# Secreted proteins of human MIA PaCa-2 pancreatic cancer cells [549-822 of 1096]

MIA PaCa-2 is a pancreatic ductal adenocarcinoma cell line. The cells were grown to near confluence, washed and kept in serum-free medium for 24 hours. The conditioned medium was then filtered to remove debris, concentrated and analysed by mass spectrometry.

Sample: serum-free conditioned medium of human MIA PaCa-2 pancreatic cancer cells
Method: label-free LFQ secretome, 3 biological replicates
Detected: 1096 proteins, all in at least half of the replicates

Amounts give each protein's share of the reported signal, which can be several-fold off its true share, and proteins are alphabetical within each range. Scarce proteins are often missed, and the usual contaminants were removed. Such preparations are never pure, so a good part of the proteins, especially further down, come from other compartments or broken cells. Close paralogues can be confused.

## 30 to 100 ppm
Lactosylceramide 4-alpha-galactosyltransferase (A4GALT): usual location: Golgi
Alanine--tRNA ligase, cytoplasmic (AARS1): usual location: cytoplasm and nucleus
Protein ABHD14A (ABHD14A): usual location: cytoplasm and membrane
Cytosolic acyl coenzyme A thioester hydrolase (ACOT7): usual location: cytoplasm and cytosol
A disintegrin and metalloproteinase with thrombospondin motifs 7 (ADAMTS7): usual location: secreted and extracellular space
Adhesion G protein-coupled receptor E5 (ADGRE5): usual location: cell membrane and secreted
Adhesion G-protein coupled receptor G1 (ADGRG1): usual location: cell membrane and secreted
Activator of 90 kDa heat shock protein ATPase homolog 1 (AHSA1): usual location: cytoplasm and cytosol
Adenylate kinase isoenzyme 1 (AK1): usual location: cytoplasm
A-kinase anchor protein 9 (AKAP9): usual location: Golgi and cytoplasm
Acidic leucine-rich nuclear phosphoprotein 32 family member B (ANP32B): usual location: nucleus and cytoplasm
Aminopeptidase N (ANPEP): usual location: cell membrane
Anthrax toxin receptor 1 (ANTXR1): usual location: cell membrane and cell projection
AP-3 complex subunit beta-1 (AP3B1): usual location: cytoplasmic vesicle and clathrin-coated vesicle membrane
Coatomer subunit delta (ARCN1): usual location: cytoplasm and Golgi
Arrestin domain-containing protein 1 (ARRDC1): usual location: cell membrane
Sodium/potassium-transporting ATPase subunit alpha-1 (ATP1A1): usual location: cell membrane and basolateral cell membrane
Sodium/potassium-transporting ATPase subunit beta-3 (ATP1B3): usual location: apical cell membrane and basolateral cell membrane
Transcriptional regulator ATRX (ATRX): usual location: nucleus and chromosome
Beta-1,3-galactosyltransferase 6 (B3GALT6): usual location: Golgi
Beta-1,4 N-acetylgalactosaminyltransferase 1 (B4GALNT1): usual location: Golgi
BAG family molecular chaperone regulator 3 (BAG3): usual location: nucleus and cytoplasm
Myc box-dependent-interacting protein 1 (BIN1): usual location: nucleus and cytoplasm
Bone morphogenetic protein 1 (BMP1): usual location: Golgi and secreted
Golgi-resident adenosine 3',5'-bisphosphate 3'-phosphatase (BPNT2): usual location: Golgi
Calretinin (CALB2/CALB1): usual location: synapse and cell projection
Caldesmon (CALD1): usual location: cytoplasm and cytoskeleton
Calumenin (CALU): usual location: endoplasmic reticulum and Golgi
Calpain-1 catalytic subunit (CAPN1): usual location: cytoplasm and cell membrane
Calpain-2 catalytic subunit (CAPN2): usual location: cytoplasm and cell membrane
Calpain small subunit 1 (CAPNS1): usual location: cytoplasm and cell membrane
Caspase-3 (CASP3): usual location: cytoplasm
Catalase (CAT): usual location: peroxisome
CCN family member 1 (CCN1): usual location: secreted
T-complex protein 1 subunit beta (CCT2): usual location: cytoplasm
T-complex protein 1 subunit gamma (CCT3): usual location: cytoplasm
T-complex protein 1 subunit epsilon (CCT5): usual location: cytoplasm and cytoskeleton
T-complex protein 1 subunit eta (CCT7): usual location: cytoplasm
Protein CDV3 homolog (CDV3): usual location: cytoplasm
Cadherin EGF LAG seven-pass G-type receptor 1 (CELSR1): usual location: cell membrane
Centromere-associated protein E (CENPE): usual location: chromosome and centromere
Centrosomal protein of 55 kDa (CEP55): usual location: cytoplasm and cytoskeleton
Cofilin-2 (CFL2): usual location: nucleus and cytoplasm
Cysteine and histidine-rich domain-containing protein 1 (CHORDC1)
UMP-CMP kinase (CMPK1): usual location: nucleus and cytoplasm
2',3'-cyclic-nucleotide 3'-phosphodiesterase (CNP): usual location: membrane and melanosome
Protein canopy homolog 3 (CNPY3): usual location: endoplasmic reticulum
Collagen alpha-1(I) chain (COL1A1): usual location: secreted and extracellular space
Procollagen galactosyltransferase 1 (COLGALT1): usual location: endoplasmic reticulum
Coronin-1B (CORO1B): usual location: cytoplasm and cytoskeleton
Coronin-1C (CORO1C): usual location: cell membrane and cell projection
Protein disulfide isomerase CRELD2 (CRELD2): usual location: endoplasmic reticulum
Src substrate cortactin (CTTN): usual location: cytoplasm and cytoskeleton
Growth-regulated alpha protein (CXCL1): usual location: secreted
Drebrin-like protein (DBNL): usual location: cytoplasm and cytoskeleton
Dynactin subunit 2 (DCTN2): usual location: cytoplasm and cytoskeleton
Nucleolar RNA helicase 2 (DDX21): usual location: nucleus and nucleolus
Protein DEK (DEK): usual location: nucleus
DNA fragmentation factor subunit alpha (DFFA): usual location: cytoplasm
DnaJ homolog subfamily C member 9 (DNAJC9): usual location: nucleus and cytoplasm
Dihydropyrimidinase-related protein 2 (DPYSL2): usual location: cytoplasm and cytosol
Developmentally-regulated GTP-binding protein 1 (DRG1): usual location: nucleus and cytoplasm
Cytoplasmic dynein 1 light intermediate chain 1 (DYNC1LI1): usual location: cytoplasm and chromosome
Early endosome antigen 1 (EEA1): usual location: cytoplasm and early endosome membrane
Ephrin-B2 (EFNB2): usual location: cell membrane and cell junction
Eukaryotic translation initiation factor 3 subunit C (EIF3C/EIF3CL): usual location: cytoplasm
Eukaryotic translation initiation factor 3 subunit I (EIF3I): usual location: cytoplasm
Eukaryotic initiation factor 4A-I (EIF4A1/EIF4A2): usual location: cytoplasm and perinuclear region
Eukaryotic translation initiation factor 4 gamma 1 (EIF4G1): usual location: cytoplasm and nucleus
Eukaryotic translation initiation factor 5B (EIF5B): usual location: cytoplasm
Eukaryotic translation initiation factor 6 (EIF6): usual location: cytoplasm and nucleus
Endoglin (ENG): usual location: cell membrane
Band 4.1-like protein 2 (EPB41L2): usual location: cytoplasm and cytoskeleton
Epidermal growth factor receptor substrate 15-like 1 (EPS15L1): usual location: cell membrane and nucleus
Endoplasmic reticulum aminopeptidase 2 (ERAP2): usual location: endoplasmic reticulum
Endoplasmic reticulum resident protein 29 (ERP29): usual location: endoplasmic reticulum and melanosome
Endoplasmic reticulum resident protein 44 (ERP44): usual location: endoplasmic reticulum
Eukaryotic peptide chain release factor subunit 1 (ETF1): usual location: cytoplasm
Exostosin-1 (EXT1): usual location: Golgi and endoplasmic reticulum
Protein FAM171A2 (FAM171A2): usual location: membrane
Glycosaminoglycan xylosylkinase (FAM20B): usual location: Golgi
Protein FAM234A (FAM234A): usual location: membrane
Protein FAM50A (FAM50A): usual location: nucleus
Prolyl endopeptidase FAP (FAP): usual location: cell surface and cell membrane
Fibulin-7 (FBLN7): usual location: secreted and extracellular space
Fibroblast growth factor receptor 1 (FGFR1): usual location: cell membrane and nucleus
Fibroblast growth factor receptor-like 1 (FGFRL1): usual location: membrane
Four-jointed box protein 1 (FJX1): usual location: secreted
Peptidyl-prolyl cis-trans isomerase FKBP3 (FKBP3): usual location: nucleus
Peptidyl-prolyl cis-trans isomerase FKBP9 (FKBP9): usual location: endoplasmic reticulum
Ferritin heavy chain (FTH1): usual location: cytoplasm and lysosome
GDP-fucose protein O-fucosyltransferase 4 (FUT11): usual location: endoplasmic reticulum
Ras GTPase-activating protein-binding protein 1 (G3BP1): usual location: cytoplasm and cytosol
Polypeptide N-acetylgalactosaminyltransferase 6 (GALNT6): usual location: Golgi
Glutathione hydrolase 1 proenzyme (GGT1/GGT3P/GGT2P): usual location: cell membrane
Glyoxalase domain-containing protein 4 (GLOD4): usual location: mitochondrion
Glutaredoxin-3 (GLRX3): usual location: cytoplasm and cytosol
Ganglioside GM2 activator (GM2A): usual location: lysosome
Guanine nucleotide-binding protein G(i) subunit alpha-2 (GNAI2): usual location: cytoplasm and cytoskeleton
Eukaryotic peptide chain release factor GTP-binding subunit ERF3A (GSPT1/GSPT2)
Glutathione synthetase (GSS)
Beta-glucuronidase (GUSB): usual location: lysosome
Glucoside xylosyltransferase 1 (GXYLT1): usual location: membrane
Histone H1.4 (H1-4/H1-1): usual location: nucleus and chromosome
Heme-binding protein 1 (HEBP1): usual location: cytoplasm
Non-histone chromosomal protein HMG-17 (HMGN2): usual location: nucleus and cytoplasm
High mobility group nucleosome-binding domain-containing protein 4 (HMGN4): usual location: nucleus
Heterogeneous nuclear ribonucleoprotein K (HNRNPK): usual location: cytoplasm and nucleus
Heterogeneous nuclear ribonucleoprotein L (HNRNPL): usual location: nucleus and nucleoplasm
Hypoxanthine-guanine phosphoribosyltransferase (HPRT1): usual location: cytoplasm
Stress-70 protein, mitochondrial (HSPA9): usual location: mitochondrion and nucleus
10 kDa heat shock protein, mitochondrial (HSPE1): usual location: mitochondrion
Alpha-L-iduronidase (IDUA): usual location: lysosome
Immunoglobulin superfamily member 3 (IGSF3): usual location: membrane
Interleukin-1 receptor accessory protein (IL1RAP): usual location: cell membrane and secreted
MICOS complex subunit MIC60 (IMMT): usual location: mitochondrion
Inosine-5'-monophosphate dehydrogenase 2 (IMPDH2): usual location: cytoplasm and nucleus
Dynein regulatory complex protein 11 (IQCA1): usual location: cytoplasm and cytoskeleton
Ubiquitin-like protein ISG15 (ISG15): usual location: cytoplasm and secreted
Integrin alpha-V (ITGAV): usual location: cell membrane and cell junction
Integrin beta-4 (ITGB4): usual location: cell membrane and cell junction
Protein jagged-2 (JAG2): usual location: membrane
Jupiter microtubule associated homolog 1 (JPT1): usual location: nucleus and cytoplasm
KH domain-containing, RNA-binding, signal transduction-associated protein 1 (KHDRBS1): usual location: nucleus and cytoplasm
Kinesin-like protein KIF23 (KIF23): usual location: nucleus and cytoplasm
Kinesin-1 heavy chain (KIF5B): usual location: cytoplasm and cytoskeleton
Importin subunit beta-1 (KPNB1): usual location: cytoplasm and nucleus
Keratin, type I cytoskeletal 19 (KRT19)
Neutrophil gelatinase-associated lipocalin (LCN2): usual location: secreted and cytoplasmic granule lumen
Leukemia inhibitory factor (LIF): usual location: secreted
Low-density lipoprotein receptor-related protein 6 (LRP6): usual location: cell membrane and endoplasmic reticulum
U6 snRNA-associated Sm-like protein LSm2 (LSM2): usual location: nucleus
Putative RNA-binding protein Luc7-like 2 (LUC7L2): usual location: nucleus and nucleoplasm
Microtubule-actin cross-linking factor 1, isoforms 1/2/3/4/5 (MACF1): usual location: cytoplasm and cytoskeleton
Endoplasmic reticulum mannosyl-oligosaccharide 1,2-alpha-mannosidase (MAN1B1): usual location: endoplasmic reticulum
Alpha-mannosidase 2x (MAN2A2): usual location: Golgi
MAP7 domain-containing protein 1 (MAP7D1): usual location: cytoplasm and cytoskeleton
S-adenosylmethionine synthase isoform type-2 (MAT2A)
DNA replication licensing factor MCM3 (MCM3): usual location: nucleus and chromosome
DNA replication licensing factor MCM4 (MCM4): usual location: nucleus and chromosome
DNA replication licensing factor MCM6 (MCM6): usual location: nucleus and chromosome
Protein MENT (MENT): usual location: secreted
Lactadherin (MFGE8): usual location: membrane and secreted
MOB kinase activator 1B (MOB1B/MOB1A): usual location: cytoplasm and nucleus
Myosin-2 (MYH2/MYH8): usual location: cytoplasm and myofibril
Asparagine--tRNA ligase, cytoplasmic (NARS1): usual location: cytoplasm
Nuclear autoantigenic sperm protein (NASP): usual location: cytoplasm and nucleus
Neudesin (NENF): usual location: secreted and extracellular space
Nidogen-1 (NID1): usual location: secreted and extracellular space
Neuromedin-B (NMB): usual location: secreted and cell projection
Nuclear protein localization protein 4 homolog (NPLOC4): usual location: cytoplasm and cytosol
Nuclear pore membrane glycoprotein 210 (NUP210): usual location: nucleus and nuclear pore complex
Nuclear transport factor 2 (NUTF2): usual location: cytoplasm and cytosol
Bifunctional phosphoribosylaminoimidazole carboxylase/phosphoribosylaminoimidazole succinocarboxamide synthetase (PAICS)
Protein PBDC1 (PBDC1)
Choline-phosphate cytidylyltransferase A (PCYT1A/PCYT1B): usual location: cytoplasm and cytosol
28 kDa heat- and acid-stable phosphoprotein (PDAP1)
Programmed cell death protein 5 (PDCD5)
Profilin-2 (PFN2): usual location: cytoplasm and cytoskeleton
6-phosphogluconate dehydrogenase, decarboxylating (PGD): usual location: cytoplasm
Pleiotropic regulator 1 (PLRG1): usual location: nucleus
Plastin-3 (PLS3): usual location: cytoplasm
Plexin-D1 (PLXND1): usual location: cell membrane and cell projection
Podocalyxin-like protein 2 (PODXL2): usual location: membrane
GDP-fucose protein O-fucosyltransferase 1 (POFUT1): usual location: endoplasmic reticulum
GDP-fucose protein O-fucosyltransferase 2 (POFUT2): usual location: endoplasmic reticulum and Golgi
Protein phosphatase 1G (PPM1G): usual location: cytoplasm and membrane
Serine/threonine-protein phosphatase 2A 65 kDa regulatory subunit A alpha isoform (PPP2R1A): usual location: cytoplasm and nucleus
Peroxiredoxin-6 (PRDX6): usual location: cytoplasm and lysosome
Prolyl endopeptidase (PREP): usual location: cytoplasm
Serine/threonine-protein kinase PRP4 homolog (PRP4K): usual location: nucleus and chromosome
Pre-mRNA-processing factor 40 homolog A (PRPF40A): usual location: nucleus
Serine protease 23 (PRSS23): usual location: secreted
Protogenin (PRTG): usual location: membrane
Proteasome subunit alpha type-1 (PSMA1): usual location: cytoplasm and nucleus
Proteasome subunit alpha type-2 (PSMA2): usual location: cytoplasm and nucleus
Proteasome subunit alpha type-3 (PSMA3): usual location: cytoplasm and nucleus
Proteasome subunit alpha type-7 (PSMA7/PSMA8): usual location: cytoplasm and nucleus
Proteasome subunit beta type-3 (PSMB3): usual location: cytoplasm and nucleus
Proteasome activator complex subunit 1 (PSME1)
Proteasome activator complex subunit 2 (PSME2)
Rab-like protein 6 (RABL6): usual location: cytoplasm and nucleus
Small ribosomal subunit protein RACK1 (RACK1): usual location: cell membrane and cytoplasm
UV excision repair protein RAD23 homolog B (RAD23B): usual location: nucleus and cytoplasm
GTP-binding nuclear protein Ran (RAN): usual location: nucleus and cytoplasm
Ran-specific GTPase-activating protein (RANBP1)
RNA-binding motif protein, X chromosome (RBMX/RBMXL1): usual location: nucleus
Beta-1,3-N-acetylglucosaminyltransferase radical fringe (RFNG): usual location: Golgi
Ribonuclease inhibitor (RNH1): usual location: cytoplasm and nucleus
RNA-binding protein RO60 (RO60): usual location: cytoplasm
Rho-associated protein kinase 1 (ROCK1): usual location: cytoplasm and cytoskeleton
Large ribosomal subunit protein uL5 (RPL11): usual location: nucleus and nucleolus
Large ribosomal subunit protein uL11 (RPL12): usual location: cytoplasm
Dolichyl-diphosphooligosaccharide--protein glycosyltransferase subunit 1 (RPN1): usual location: endoplasmic reticulum and melanosome
Small ribosomal subunit protein eS25 (RPS25): usual location: cytoplasm
Small ribosomal subunit protein eS1 (RPS3A): usual location: cytoplasm and nucleus
Small ribosomal subunit protein uS2 (RPSA): usual location: cell membrane and cytoplasm
RuvB-like 1 (RUVBL1): usual location: nucleus and nucleoplasm
Protein S100-A16 (S100A16): usual location: nucleus and nucleolus
Syntenin-1 (SDCBP): usual location: cell junction and focal adhesion
Semaphorin-6C (SEMA6C): usual location: cell membrane
Selenide, water dikinase 1 (SEPHS1): usual location: cell membrane and nucleus
Septin-7 (SEPTIN7): usual location: cytoplasm and chromosome
Leukocyte elastase inhibitor (SERPINB1): usual location: secreted and cytoplasm
Neuroserpin (SERPINI1): usual location: secreted and cytoplasmic vesicle
Protein SET (SET/SETSIP): usual location: cytoplasm and cytosol
Splicing factor 1 (SF1): usual location: nucleus
N-sulphoglucosamine sulphohydrolase (SGSH): usual location: lysosome
Metal cation symporter ZIP14 (SLC39A14): usual location: cell membrane and apical cell membrane
Zinc transporter ZIP6 (SLC39A6): usual location: cell membrane and cell projection
Large neutral amino acids transporter small subunit 1 (SLC7A5): usual location: apical cell membrane and cell membrane
Slit homolog 1 protein (SLIT1): usual location: secreted
Cyclic GMP-AMP phosphodiesterase SMPDL3A (SMPDL3A): usual location: secreted
Spermine synthase (SMS)
Staphylococcal nuclease domain-containing protein 1 (SND1): usual location: cytoplasm and nucleus
U1 small nuclear ribonucleoprotein A (SNRPA): usual location: nucleus
Small nuclear ribonucleoprotein-associated protein N (SNRPN/SNRPB): usual location: nucleus
Sorting nexin-5 (SNX5): usual location: endosome and early endosome
Superoxide dismutase [Cu-Zn] (SOD1): usual location: cytoplasm and nucleus
Sortilin (SORT1): usual location: Golgi and endosome membrane
Spectrin alpha chain, non-erythrocytic 1 (SPTAN1): usual location: cytoplasm and cytoskeleton
Serine/arginine repetitive matrix protein 2 (SRRM2): usual location: nucleus
Lupus La protein (SSB): usual location: nucleus
Single-stranded DNA-binding protein, mitochondrial (SSBP1): usual location: mitochondrion
Putative protein FAM10A4 (ST13P4/ST13): usual location: cytoplasm
CMP-N-acetylneuraminate-beta-galactosamide-alpha-2,3-sialyltransferase 2 (ST3GAL2): usual location: Golgi and secreted
Double-stranded RNA-binding protein Staufen homolog 1 (STAU1): usual location: cytoplasm and rough endoplasmic reticulum
Threonine--tRNA ligase 1, cytoplasmic (TARS1): usual location: cytoplasm
Tubulin-folding cofactor B (TBCB): usual location: cytoplasm and cytoskeleton
Transcription elongation factor A protein 1 (TCEA1): usual location: nucleus
Transcription elongation regulator 1 (TCERG1): usual location: nucleus
Transforming growth factor beta-3 proprotein (TGFB3): usual location: secreted and extracellular space
Protein-glutamine gamma-glutamyltransferase 2 (TGM2): usual location: cytoplasm and cytosol
Thrombospondin type-1 domain-containing protein 1 (THSD1): usual location: endosome membrane and cell junction
Nucleolysin TIAR (TIAL1): usual location: nucleus and cytoplasm
Tumor necrosis factor ligand superfamily member 15 (TNFSF15): usual location: membrane and secreted
DNA topoisomerase 2-alpha (TOP2A): usual location: cytoplasm and nucleus
Torsin-1B (TOR1B): usual location: endoplasmic reticulum and nucleus
Translationally-controlled tumor protein (TPT1): usual location: cytoplasm
Transcription intermediary factor 1-beta (TRIM28): usual location: nucleus
Cdc42-interacting protein 4 (TRIP10): usual location: cytoplasm and cytoskeleton
Tumor susceptibility gene 101 protein (TSG101): usual location: cytoplasm and early endosome membrane
Tetraspanin-4 (TSPAN4): usual location: cell membrane
Twinfilin-2 (TWF2): usual location: cytoplasm and cytoskeleton
Thioredoxin (TXN): usual location: nucleus and cytoplasm
Splicing factor U2AF 65 kDa subunit (U2AF2): usual location: nucleus
U2 snRNP-associated SURP motif-containing protein (U2SURP): usual location: nucleus
Ubiquitin-like modifier-activating enzyme 5 (UBA5): usual location: cytoplasm and nucleus
Ubiquitin-conjugating enzyme E2 N (UBE2N/UBE2NL): usual location: nucleus and cytoplasm
Ubiquitin recognition factor in ER-associated degradation protein 1 (UFD1): usual location: nucleus and cytoplasm
Pantetheinase (VNN1): usual location: cell membrane
Vacuolar protein sorting-associated protein 26A (VPS26A): usual location: cytoplasm and endosome membrane
WD repeat-containing protein 1 (WDR1): usual location: cytoplasm and cytoskeleton
X-ray repair cross-complementing protein 6 (XRCC6): usual location: nucleus and chromosome
14-3-3 protein beta/alpha (YWHAB): usual location: cytoplasm and melanosome
14-3-3 protein theta (YWHAQ): usual location: cytoplasm
Zinc finger CCCH domain-containing protein 4 (ZC3H4): usual location: chromosome

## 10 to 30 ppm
Rho GTPase-activating protein 1 (ARHGAP1): usual location: cytoplasm
Cartilage oligomeric matrix protein (COMP): usual location: secreted and extracellular space
Echinoderm microtubule-associated protein-like 4 (EML4): usual location: cytoplasm and cytoskeleton
Trifunctional purine biosynthetic protein adenosine-3 (GART)
Dyslexia-associated protein KIAA0319-like protein (KIAA0319L): usual location: cytoplasmic granule membrane and Golgi
Importin subunit alpha-1 (KPNA2): usual location: cytoplasm and nucleus
ProSAAS (PCSK1N): usual location: secreted and Golgi
Plakophilin-1 (PKP1): usual location: cell junction and desmosome
Purine nucleoside phosphorylase (PNP): usual location: cytoplasm
Small ribosomal subunit protein eS21 (RPS21): usual location: cytoplasm and cytosol
Small ribosomal subunit protein eS8 (RPS8): usual location: cytoplasm and membrane
Serpin B9 (SERPINB9): usual location: cytoplasm
SH3 domain-containing kinase-binding protein 1 (SH3KBP1): usual location: cytoplasm and cytoskeleton
Tyrosine-protein phosphatase non-receptor type substrate 1 (SIRPA/SIRPB1): usual location: membrane
General vesicular transport factor p115 (USO1): usual location: cytoplasm and cytosol
Vacuolar protein sorting-associated protein 35 (VPS35): usual location: cytoplasm and membrane
Tyrosine--tRNA ligase, cytoplasmic (YARS1): usual location: cytoplasm and nucleus